== Helicase ATP-binding domain-containing protein (PA2732) in Pseudomonas aeruginosa ==

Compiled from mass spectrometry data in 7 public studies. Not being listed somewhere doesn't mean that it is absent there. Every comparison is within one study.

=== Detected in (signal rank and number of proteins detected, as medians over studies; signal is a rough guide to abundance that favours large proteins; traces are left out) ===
- cultured cells (Pseudomonas aeruginosa with Pseudomonas phage phiKZ): no. 860 of 3000 (2 studies, 820 to 890)
- cultured cells: no. 1000 of 2900 (6 studies, 840 to 1600)
- intracellular in epithelial cells (Pseudomonas aeruginosa with Homo sapiens): no. 2500 of 4200 (1 study)